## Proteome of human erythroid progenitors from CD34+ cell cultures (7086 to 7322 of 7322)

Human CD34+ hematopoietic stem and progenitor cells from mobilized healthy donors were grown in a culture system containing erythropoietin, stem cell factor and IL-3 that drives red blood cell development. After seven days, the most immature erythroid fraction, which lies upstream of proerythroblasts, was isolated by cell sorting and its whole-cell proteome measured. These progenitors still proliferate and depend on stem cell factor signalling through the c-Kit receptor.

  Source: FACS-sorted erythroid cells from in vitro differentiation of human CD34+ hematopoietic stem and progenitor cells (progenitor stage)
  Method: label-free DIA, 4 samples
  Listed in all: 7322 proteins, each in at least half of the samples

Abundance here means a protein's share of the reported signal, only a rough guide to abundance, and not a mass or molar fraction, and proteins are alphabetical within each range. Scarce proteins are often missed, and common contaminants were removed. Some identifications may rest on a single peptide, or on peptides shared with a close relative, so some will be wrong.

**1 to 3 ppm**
Abl interactor 2 (ABI2); Disintegrin and metalloproteinase domain-containing protein 9 (ADAM9); Uncharacterized aarF domain-containing protein kinase 5 (ADCK5); Adenylate cyclase type 3 (ADCY3); Afadin (AFDN); 5-aminolevulinate synthase, erythroid-specific, mitochondrial (ALAS2); Anaphase-promoting complex subunit 11 (ANAPC11); Rho GTPase-activating protein 21 (ARHGAP21); Rho guanine nucleotide exchange factor 39 (ARHGEF39); Splicing regulator ARVCF (ARVCF); Beclin 1-associated autophagy-related key regulator (ATG14); Sodium/potassium-transporting ATPase subunit beta-2 (ATP1B2); BRD4-interacting chromatin-remodeling complex-associated protein-like (BICRAL); Complement C1s subcomponent (C1S); Uncharacterized protein C9orf85 (C9orf85); Coiled-coil domain-containing protein 14 (CCDC14); Cell cycle progression protein 1 (CCPG1); Cell growth regulator with EF hand domain protein 1 (CGREF1); Chromodomain-helicase-DNA-binding protein 7 (CHD7); C-type lectin domain family 2 member B (CLEC2B); Cap-specific mRNA (nucleoside-2'-O-)-methyltransferase 2 (CMTR2); Centrosomal P4.1-associated protein (CPAP); Cytoplasmic polyadenylation element-binding protein 4 (CPEB4).
Cytokine-like protein 1 (CYTL1); Protein DBF4 homolog A (DBF4); DNA replication ATP-dependent helicase/nuclease DNA2 (DNA2); Protein downstream neighbor of Son (DONSON); Developmental pluripotency-associated protein 4 (DPPA4); Transcription factor E2F3 (E2F3); Transcription factor E2F8 (E2F8); Enoyl-CoA hydratase domain-containing protein 3, mitochondrial (ECHDC3); Epidermal growth factor-like protein 7 (EGFL7); RNA polymerase II elongation factor ELL2 (ELL2); Autotaxin (ENPP2); Nuclease EXOG, mitochondrial (EXOG); Fanconi anemia core complex-associated protein 100 (FAAP100); Soluble lamin-associated protein of 75 kDa (FAM169A); Protein FAM8A1 (FAM8A1); Fanconi anemia group G protein (FANCG); FAST kinase domain-containing protein 3, mitochondrial (FASTKD3); F-box/LRR-repeat protein 3 (FBXL3); F-box/WD repeat-containing protein 2 (FBXW2); Tyrosine-protein kinase Fer (FER); Choline/ethanolamine transporter FLVCR1 (FLVCR1); Forkhead box protein N3 (FOXN3/FOXN2); FAD-dependent oxidoreductase domain-containing protein 2 (FOXRED2).
Beta-1,3-galactosyl-O-glycosyl-glycoprotein beta-1,6-N-acetylglucosaminyltransferase (GCNT1); GTPase IMAP family member 1 (GIMAP1); G patch domain-containing protein 2 (GPATCH2); Histone H1t (H1-6); E3 ubiquitin-protein ligase HACE1 (HACE1); Host cell factor 2 (HCFC2); Huntingtin-interacting protein 1 (HIP1); Protein Hook homolog 1 (HOOK1); Heparanase (HPSE); Intraflagellar transport protein 81 homolog (IFT81); Insulin-like growth factor-binding protein 2 (IGFBP2); Immunoglobulin superfamily member 8 (IGSF8); Interleukin-3 receptor subunit alpha (IL3RA); Interleukin-6 receptor subunit beta (IL6ST); INO80 complex subunit B (INO80B); Centromere protein R (ITGB3BP); Histone acetyltransferase KAT2B (KAT2B); Kelch repeat and BTB domain-containing protein 8 (KBTBD8); Kinesin-like protein KIF16B (KIF16B); Kinesin-associated protein 3 (KIFAP3); Kelch domain-containing protein 10 (KLHDC10); Histone-lysine N-methyltransferase 2B (KMT2B); LanC-like protein 3 (LANCL3).
Leukocyte receptor cluster member 9 (LENG9); Apolipoprotein(a) (LPA); Phosphatidate phosphatase LPIN1 (LPIN1); Leucine-zipper-like transcriptional regulator 1 (LZTR1); E3 ubiquitin-protein ligase MARCHF7 (MARCHF7); E3 ubiquitin-protein ligase MARCHF8 (MARCHF8); Myristoylated alanine-rich C-kinase substrate (MARCKS); MARVEL domain-containing protein 2 (MARVELD2); Protein Mdm4 (MDM4); Beta-1,3-N-acetylglucosaminyltransferase manic fringe (MFNG); Max-like protein X (MLX); MLX-interacting protein (MLXIP); MOB kinase activator 3B (MOB3B); Motile sperm domain-containing protein 3 (MOSPD3); Methylsterol monooxygenase 1 (MSMO1); Metallothionein-1G (MT1G); Mdm2-binding protein (MTBP); Mitochondrial nucleoid-associated protein 1 (MTNAP1); Beta-soluble NSF attachment protein (NAPB); 5'-nucleotidase domain-containing protein 3 (NT5DC3); High affinity nerve growth factor receptor (NTRK1); NAD(P)H pyrophosphatase NUDT13, mitochondrial (NUDT13); N-glycosylase/DNA lyase (OGG1).
Oxysterol-binding protein 2 (OSBP2); Pantothenate kinase 1 (PANK1); Serine/threonine-protein kinase PDIK1L (PDIK1L); PHD finger protein 20 (PHF20); PH domain leucine-rich repeat-containing protein phosphatase 2 (PHLPP2); Phytanoyl-CoA dioxygenase domain-containing protein 1 (PHYHD1); GPI ethanolamine phosphate transferase 3, catalytic subunit (PIGO); Homeobox protein PKNOX1 (PKNOX1); tRNA pseudouridine synthase Pus10 (PUS10); PWWP domain-containing protein 2A (PWWP2A); Coiled-coil domain-containing protein R3HCC1L (R3HCC1L); DNA repair and recombination protein RAD54-like (RAD54L); Cell cycle checkpoint control protein RAD9A (RAD9A); Ral GTPase-activating protein subunit alpha-1 (RALGAPA1); Rap1 GTPase-activating protein 1 (RAP1GAP); RNA-binding protein 41 (RBM41); Rabenosyn-5 (RBSN); ATP-dependent DNA helicase Q4 (RECQL4); RELT-like protein 1 (RELL1); Antiviral innate immune response receptor RIG-I (RIGI); Ras and Rab interactor-like protein (RINL); Regulator of telomere elongation helicase 1 (RTEL1); Selenoprotein N (SELENON).
Sestrin-1 (SESN1); Src kinase-associated phosphoprotein 2 (SKAP2); Thiamine transporter 1 (SLC19A2); Heme transporter HRG1 (SLC48A1); Sodium bicarbonate cotransporter 3 (SLC4A7); Sorting nexin-20 (SNX20); Sorting nexin-29 (SNX29); Isoform of Q07890, Son of sevenless homolog 2 (SOS2); SPARC (SPARC); Sterol regulatory element-binding protein 1 (SREBF1); Calcium-responsive transactivator (SS18L1); SCL-interrupting locus protein (STIL); CST complex subunit STN1 (STN1); STE20-related kinase adapter protein beta (STRADB); Nesprin-2 (SYNE2); TGF-beta-activated kinase 1 and MAP3K7-binding protein 3 (TAB3); Transcriptional adapter 2-beta (TADA2B); Protein TASOR 2 (TASOR2); Transcription elongation factor A protein-like 1 (TCEAL1); Transcription elongation factor A N-terminal and central domain-containing protein 2 (TCEANC2); T-complex protein 11-like protein 2 (TCP11L2); Peroxynitrite isomerase THAP4 (THAP4); Transmembrane and coiled-coil domain-containing protein 3 (TMCO3).
Transmembrane protein 120B (TMEM120B); E3 ubiquitin-protein ligase TM129 (TMEM129); DGAT1/2-independent enzyme synthesizing storage lipids (TMEM68); Tumor necrosis factor receptor superfamily member 10D (TNFRSF10D); Tumor necrosis factor receptor superfamily member 19 (TNFRSF19); TRAF3-interacting protein 1 (TRAF3IP1); E3 ubiquitin ligase TRAF3IP2 (TRAF3IP2); Trafficking protein particle complex subunit 10 (TRAPPC10); Tripartite motif-containing protein 44 (TRIM44); Short transient receptor potential channel 4-associated protein (TRPC4AP); Tetratricopeptide repeat protein 17 (TTC17); Peroxisomal leader peptide-processing protease (TYSND1); Ubiquitin-conjugating enzyme E2 Q2 (UBE2Q2); Ubiquitin carboxyl-terminal hydrolase 13 (USP13); Ubiquitin carboxyl-terminal hydrolase 38 (USP38); USP6 N-terminal-like protein (USP6NL); Protein VCF1 (VCF1); Isoform of Q9H270, Vacuolar protein sorting 11 (Yeast), isoform CRA_a (VPS11); Intermembrane lipid transfer protein VPS13B (VPS13B); WD repeat-containing protein 35 (WDR35); Winged helix repair factor 1 (WHR1); Protein YAE1 homolog (YAE1); Y-box-binding protein 2 (YBX2).
Zinc finger and BTB domain-containing protein 17 (ZBTB17); Zinc finger and BTB domain-containing protein 5 (ZBTB5); Zinc finger E-box-binding homeobox 1 (ZEB1); Zinc finger FYVE domain-containing protein 26 (ZFYVE26); Zinc finger protein 395 (ZNF395); Zinc finger protein 407 (ZNF407); Zinc finger protein 525 (ZNF525); Zinc finger protein 581 (ZNF581); Zinc finger protein 692 (ZNF692); Zinc finger protein 696 (ZNF696); Zinc finger protein 770 (ZNF770); Zinc finger HIT domain-containing protein 1 (ZNHIT1); Zinc finger SWIM domain-containing protein 8 (ZSWIM8).

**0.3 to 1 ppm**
ATP-binding cassette sub-family D member 1 (ABCD1); Ankyrin repeat domain-containing protein 12 (ANKRD12); ADP-ribosylation factor-like protein 11 (ARL11); Myc box-dependent-interacting protein 1 (BIN1); Bridge-like lipid transfer protein family member 1 (BLTP1); Uncharacterized protein C14orf93 (C14orf93); Coiled-coil domain-containing protein 15 (CCDC15); Cocaine esterase (CES2); Carbohydrate sulfotransferase 2 (CHST2); Chloride channel protein 2 (CLCN2); Centlein (CNTLN); Centrosome and spindle pole-associated protein 1 (CSPP1); C-X-C chemokine receptor type 4 (CXCR4); Cytochrome P450 2S1 (CYP2S1); Dedicator of cytokinesis protein 9 (DOCK9); Protein FAM83H (FAM83H); GAS2-like protein 3 (GAS2L3); tRNA-queuosine alpha-mannosyltransferase (GTDC1); Granzyme B (GZMB); Interferon-induced helicase C domain-containing protein 1 (IFIH1); Interleukin-1 receptor-associated kinase 3 (IRAK3); Juxtaposed with another zinc finger protein 1 (JAZF1); Immunoglobulin J chain (JCHAIN).
Uncharacterized protein KIAA1671 (KIAA1671); Kinesin-like protein KIF18A (KIF18A); Leucine-rich repeat protein 1 (LRR1); Mid1-interacting protein 1 (MID1IP1); Probable ubiquitin carboxyl-terminal hydrolase MINDY-4 (MINDY4); MAP kinase-interacting serine/threonine-protein kinase 2 (MKNK2); Neogenin (NEO1); NF-kappa-B inhibitor-like protein 1 (NFKBIL1); Atrial natriuretic peptide receptor 3 (NPR3); ATPase PAAT (PAAT); PRKC apoptosis WT1 regulator protein (PAWR); Inactive phospholipase C-like protein 2 (PLCL2); Protein PMS2CL (PMS2CL); Rab-3A-interacting protein (RAB3IP); E3 ubiquitin-protein ligase rififylin (RFFL); Ribonuclease P protein subunit p25 (RPP25); Serologically defined colon cancer antigen 8 (SDCCAG8); Sestrin-3 (SESN3); Mitochondrial S-adenosylmethionine carrier protein (SLC25A26); Solute carrier family 25 member 44 (SLC25A44); Sodium- and chloride-dependent glycine transporter 1 (SLC6A9); Protein SLFN14 (SLFN14); Sorting nexin-14 (SNX14).
Serine/threonine-protein kinase 17B (STK17B); Transmembrane and coiled-coil domain-containing protein 6 (TMCO6); Endosomal/lysosomal proton channel TMEM175 (TMEM175); Tripartite motif-containing protein 10 (TRIM10); Tetratricopeptide repeat protein 7A (TTC7A); Tubulin monoglutamylase TTLL4 (TTLL4); Uveal autoantigen with coiled-coil domains and ankyrin repeats (UACA); Ubiquitin carboxyl-terminal hydrolase 37 (USP37); WD repeat domain phosphoinositide-interacting protein 1 (WIPI1); Zinc finger CCCH domain-containing protein 3 (ZC3H3); Zinc finger protein 1 homolog (ZFP1); Zinc finger protein 746 (ZNF746); Zinc finger protein 888 (ZNF888).

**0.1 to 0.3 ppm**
Activin receptor type-1 (ACVR1); Phospholipid-transporting ATPase IA (ATP8A1); G1/S-specific cyclin-E1 (CCNE1); Solute carrier family 22 member 4 (SLC22A4).